# 3-ketoacyl-CoA synthase (LOC100815887) in Glycine max

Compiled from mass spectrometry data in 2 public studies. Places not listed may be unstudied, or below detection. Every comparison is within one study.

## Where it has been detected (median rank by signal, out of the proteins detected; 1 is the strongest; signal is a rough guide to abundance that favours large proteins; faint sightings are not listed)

leaf: no. 2400 of 7200 (1 study)

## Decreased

roots including hypocotyl of 4-day-old soybean seedlings, cultivar Enrei | flooding (2 days) vs non-flooded, in wild type | quantified only in WT control (n=3)
roots including hypocotyl of 4-day-old soybean seedlings, flooding-tolerant mutant line | flooding (2 days) vs non-flooded, in mutant line | quantified only in Mutant control (n=3)